## HEPH – Hephaestin, Homo sapiens [Q9BQS7]

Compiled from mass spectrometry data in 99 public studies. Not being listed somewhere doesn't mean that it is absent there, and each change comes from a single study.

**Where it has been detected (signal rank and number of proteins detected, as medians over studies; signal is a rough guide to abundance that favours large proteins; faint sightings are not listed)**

jejunal enterocytes	#900 of 6200 (1 study)
3D intestinal model	#390 of 1100 (1 study)
ileum	#820 of 3500 (1 study)
jejunal mucosa	#1100 of 6400 (1 study)
intestinal organoid monolayers (Homo sapiens with microbial community)	#1100 of 6300 (1 study)
small intestine epithelium	#430 of 890 (1 study)
Caco-2 cells	#910 of 3900 (2 studies, 490 to 1300)
GP2d cells	#1200 of 6200 (1 study)
intestine	#780 of 2400 (2 studies, 590 to 960)
3D intestinal model (Homo sapiens with Entamoeba histolytica)	#660 of 1200 (1 study)
colon goblet cells	#1700 of 6800 (1 study)
colon organoids	#1700 of 5400 (2 studies, 800 to 2600)
colon mucosa	#1500 of 3700 (4 studies, 1200 to 1700)
induced hepatocytes	#1900 of 5900 (1 study)
transplanted colon organoids	#1800 of 4700 (1 study)
anterior lens capsule	#2100 of 5500 (1 study)
colorectal tumor	#2200 of 5100 (4 studies, 1700 to 3200)
intestinal epithelial cell monolayers	#2300 of 5500 (1 study)
rectal cancer	#1900 of 4000 (1 study)
iPSC-derived cardioids	#2100 of 4600 (1 study)
colon	#2100 of 4400 (5 studies, 1400 to 2700)
colorectal adenoma	#2300 of 5200 (2 studies, 1900 to 2700)
hepatocyte-like cells	#1900 of 3300 (1 study)
iris	#1700 of 2800 (1 study)
embryoid bodies	#2800 of 7200 (1 study)
colorectal cancer organoids	#2600 of 6200 (1 study)
aortic smooth muscle cells	#2600 of 5300 (1 study)
enteroids	#2800 of 6300 (1 study)
iPSC-derived retinal pigment epithelium	#3100 of 7600 (1 study)
stem cell-derived cardiomyocyte aggregates	#2300 of 4000 (1 study)
lentoid bodies	#3400 of 8700 (1 study)
pancreatic tumor	#3400 of 8200 (2 studies, 2800 to 4000)
nasal mucosa	#2500 of 4000 (1 study)
bile duct	#2800 of 4600 (1 study)
liver metastasis	#3500 of 7000 (1 study)
embryonic stem cells	#4100 of 9000 (3 studies, 3400 to 5000)
SW1463 cells	#4000 of 8600 (1 study)
K562 cells	#3700 of 7500 (10 studies, middle half 3300 to 4700)
LS180 cells	#4600 of 11000 (1 study)
LS1034 cells	#4000 of 7900 (1 study)
cardiac organoids	#3700 of 6600 (1 study)
pancreatic duct-like organoids	#3200 of 5000 (2 studies, 2400 to 4000)
foreskin fibroblasts	#3900 of 7200 (1 study)
iPSC-derived cardiac cells	#3800 of 6800 (1 study)
iPSC-derived cardiomyocytes	#3700 of 6300 (4 studies, 2100 to 4900)
H460 cells	#3900 of 6500 (1 study)
valve interstitial cells	#4300 of 7600 (1 study)
jejunal enteroids	#4100 of 6700 (1 study)
choroid plexus organoids	#4300 of 6300 (1 study)
SK-MEL-28 cells	#5700 of 11000 (1 study)
thoracic aorta	#4500 of 6800 (1 study)
patient-derived tumoroids	#4500 of 6600 (1 study)
HT-29 cells	#5000 of 8000 (2 studies, 3600 to 6300)
MEG-01 cells	#5000 of 7300 (2 studies)
NALM-6 cells	#5600 of 8100 (1 study)

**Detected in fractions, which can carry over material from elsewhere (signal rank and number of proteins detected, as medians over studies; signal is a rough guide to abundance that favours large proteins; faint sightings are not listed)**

Caco-2 cells, membranes	#120 of 2600 (1 study)
colorectal cancer organoids, culture medium	#540 of 3700 (1 study)
Caco-2 cells, culture medium	#640 of 2200 (1 study)
LS1034 cells, culture medium	#1100 of 5700 (1 study)
K562 cells, lysosomes	#1000 of 3700 (1 study)

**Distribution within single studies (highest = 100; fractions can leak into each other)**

large intestine cancer cell lines 100, thyroid cancer cells 50, autonomic ganglia cancer cell lines 35, soft tissue cancer cell lines 24, down to pleura cancer cell lines 12
HCC1187 cells 100, HCC70 cells 23, HCC1937 cells 10, BT-549 cells 9, down to MCF7 cells 7
embryoid bodies 100, embryonic stem cells 57, foreskin fibroblasts 54
embryoid bodies 100, embryonic stem cells 54, foreskin fibroblasts 48
Caco-2 cells membranes 100

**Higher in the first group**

differentiated cells vs stem cells [differentiated epithelial cells of human colon organoids grown in vitro vs stem cells of human colon organoids grown in vitro]: 3.5-fold (n=3)
goblet cells vs stem cells [goblet cells of human colon organoids grown in vitro vs stem cells of human colon organoids grown in vitro]: 1.8-fold (n=3)
3D bioreactor vs 2D plate culture, supermeres [conditioned medium of human DiFi colorectal cancer cells]: 2.5-fold (n=3)
embryoid body differentiation vs undifferentiated stem cells [embryoid bodies differentiated from human H9 embryonic stem cells vs human H9 embryonic stem cells]: 1.7-fold (n=3)
embryoid body differentiation vs undifferentiated stem cells [embryoid bodies differentiated from human HS980 embryonic stem cells vs human HS980 embryonic stem cells]: 1.8-fold (n=3)
DMAG-17 (3 days) vs untreated [proliferative early-passage human IMR90 lung fibroblasts]: 1.5-fold (n=3)
induced hepatocytes vs iPSCs, both control [induced hepatocytes differentiated from human iPSCs in culture vs human induced pluripotent stem cells]: quantified only in iHep control (n=5)
day 1 vs day 0 of neuronal differentiation [H9 human embryonic stem cells differentiating into induced neurons by NGN2 induction]: 1.6-fold (n=2)
day 2 vs day 0 of neuronal differentiation [H9 human embryonic stem cells differentiating into induced neurons by NGN2 induction]: 1.7-fold (n=2)
day 4 vs day 0 of neuronal differentiation [H9 human embryonic stem cells differentiating into induced neurons by NGN2 induction]: 1.5-fold (n=2)
day 60 vs day 5 of maturation, wild type [human iPSC-derived cardiomyocytes]: 3.8-fold (n=3)
day 60 vs day 5 of maturation, cTnC D65A mutant [human iPSC-derived cardiomyocytes]: 2.6-fold (n=3)
day 11 of differentiation vs day 0 iPSCs [human Ff-I01 iPSCs differentiated into hepatocyte-like cells in 2D culture]: 1.5-fold (n=3)
day 13 of differentiation vs day 0 iPSCs [human Ff-I01 iPSCs differentiated into hepatocyte-like cells in 2D culture]: 1.6-fold (n=3)
day 17 of differentiation vs day 0 iPSCs [human Ff-I01 iPSCs differentiated into hepatocyte-like cells in 2D culture]: 2.8-fold (n=2)
basal-out suspension culture vs Matrigel culture, both in differentiation medium for 6 days [human jejunal enteroids derived from adult stem cells]: 7.3-fold (n=4)
apical-out suspension culture vs Matrigel culture, both in differentiation medium for 6 days [human jejunal enteroids derived from adult stem cells]: 4.9-fold (n=4)
ATP6V1E1 knockdown vs non-targeting control [lysosomes isolated by Lyso-IP from human K562 CRISPRi cells (total lysosomal extract)]: 4.4-fold (n=3)
day 34 vs day 22 of differentiation [kidney organoids differentiated from human induced pluripotent stem cells]: 2.7-fold (n=3)
signet ring carcinoma cells vs non-cancerous epithelial cells [laser-microdissected cells from formalin-fixed prostate tissue of a patient with signet ring cell carcinoma]: quantified only in signet ring cells (n=3)
hypoxia vs normoxia, both at pH 7.4 [human SW1222 colorectal cancer cells]: 2-fold (n=3)
hypoxia vs normoxia, both at pH 6.4 [human SW1222 colorectal cancer cells]: 1.9-fold (n=3)

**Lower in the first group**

adrenocortical tumour vs normal adrenal tissue [adrenal gland tissue from children]: 2.3-fold (n=32)
term vs second trimester gestation [extracellular vesicles isolated from human amniotic fluid]: 2.9-fold (n=6)
hESC-macrophage engraftment vs no macrophages, day 3 [engineered cardiac microtissues from human embryonic stem cell-derived cardiomyocytes and fibroblasts]: 2.4-fold (n=7)
HNF4A DNA-binding domain deletion vs wild type, at day 16 [immature hepatocytes (day 16 of differentiation) derived from human embryonic stem cells]: quantified only in Day 16 WT (n=4)
replicative senescent vs proliferative [NP-40-insoluble fraction of human IMR90 lung fibroblasts]: quantified only in Proliferative (n=4)
replicative senescent vs proliferative, both ATP-supplemented [NP-40-insoluble fraction of human IMR90 lung fibroblasts]: quantified only in Proliferative ATP (n=4)
replicative senescent vs proliferative [NP-40-soluble fraction of human IMR90 lung fibroblasts]: quantified only in Proliferative (n=4)
replicative senescent vs proliferative, both ATP-supplemented [NP-40-soluble fraction of human IMR90 lung fibroblasts]: quantified only in Proliferative ATP (n=4)
replicative senescent vs proliferative [total lysate of human IMR90 lung fibroblasts]: quantified only in Proliferative (n=4)
Inflachromene (5 days) vs untreated [proliferative early-passage human IMR90 lung fibroblasts]: 1.6-fold (n=3)
serum starvation (0.01% FBS, 1 day) vs complete medium [proliferative early-passage human IMR90 lung fibroblasts]: 2.4-fold (n=3)
replicative senescent vs proliferative cells [human IMR90 lung fibroblasts]: quantified only in Proliferative (n=4)
replicative senescence vs proliferative cells [human IMR90 lung fibroblasts]: quantified only in Proliferative (n=4)
replicative senescence vs proliferative [human IMR90 lung fibroblasts]: quantified only in Proliferative (n=4)
replicative senescence vs proliferative, both treated with 8 uM Bortezomib for 4 h [human IMR90 lung fibroblasts]: quantified only in Prolif. + Bortezomib (n=4)
day 8 vs day 0 of neuronal differentiation [H9 human embryonic stem cells differentiating into induced neurons by NGN2 induction]: 1.3-fold (n=2)
day 10 vs day 0 of neuronal differentiation [H9 human embryonic stem cells differentiating into induced neurons by NGN2 induction]: 1.6-fold (n=2)
day 12 vs day 0 of neuronal differentiation [H9 human embryonic stem cells differentiating into induced neurons by NGN2 induction]: 2.9-fold (n=2)
aneurysm tissue without thrombus vs control aorta [infrarenal abdominal aorta tissue from human adults]: 4.4-fold (n=5)
day 3 of neuronal differentiation vs undifferentiated iPSCs [human KOLF2.1J iPSCs differentiated into neurons in culture]: 4.1-fold (n=5)
day 14 of neuronal differentiation vs undifferentiated iPSCs [human KOLF2.1J iPSCs differentiated into neurons in culture]: 5.9-fold (n=5)
day 28 of neuronal differentiation vs undifferentiated iPSCs [human KOLF2.1J iPSCs differentiated into neurons in culture]: 4.4-fold (n=5)
day 4 of differentiation vs day 0 iPSCs [human Ff-I01 iPSCs differentiated into hepatocyte-like cells in 2D culture]: 1.8-fold (n=2)
imatinib-resistant ImR vs parental K562, both drug-free [human K562 chronic myeloid leukemia cells and their imatinib-resistant derivative ImR]: 1.3-fold (n=4)
hepatocellular carcinoma vs intrahepatic cholangiocarcinoma on normal liver [fresh-frozen tumour tissue from patients with liver or bile duct cancers]: 2.8-fold (n=6)
12 h after enzymatic dissociation vs undissociated monolayer [human induced pluripotent stem cell-derived retinal pigment epithelium monolayers]: 1.4-fold (n=3)
48 h after enzymatic dissociation vs undissociated monolayer [human induced pluripotent stem cell-derived retinal pigment epithelium monolayers]: 1.7-fold (n=3)

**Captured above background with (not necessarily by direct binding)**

nanoparticle set B enrichment vs no nanoparticles [human cerebrospinal fluid peptides in the flow-through of mixed-mode anion exchange glycopeptide enrichment]: quantified only in Nanoparticle B (n=2)
basolateral biotinylated pull-down vs non-biotinylated background [NeutrAvidin pull-downs from polarized human T84 cell monolayers on transwell inserts]: 5.8-fold (n=4)

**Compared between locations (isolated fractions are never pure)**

exomeres vs extracellular vesicle pellet, 3D culture [conditioned medium of human DiFi colorectal cancer cells]: 3.7-fold higher (n=3)
supermeres vs extracellular vesicle pellet, 3D culture [conditioned medium of human DiFi colorectal cancer cells]: 2.9-fold higher (n=3)
HT-29 cells vs iPSCs [Homo sapiens]: 1.6-fold higher (n=3)
nucleus vs cytosol [human neural stem cells]: 1.8-fold higher (n=4)

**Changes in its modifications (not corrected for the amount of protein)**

S1145 phosphorylation (Q9BQS7): 10% serum (10 min) vs untreated [human cardiac myocytes (HCM) in culture]: 2.7-fold higher (n=4)
S1145 phosphorylation (Q9BQS7): 4 days vs 0 min of differentiation [human pluripotent stem cells differentiating into cerebral organoids]: 2.2-fold higher (n=4)
S1145 phosphorylation (Q9BQS7): 8 days vs 0 min of differentiation [human pluripotent stem cells differentiating into cerebral organoids]: 2.3-fold higher (n=4)
S1150 phosphorylation (Q9BQS7): 4 days vs 0 min of differentiation [human pluripotent stem cells differentiating into cerebral organoids]: 2.9-fold higher (n=4)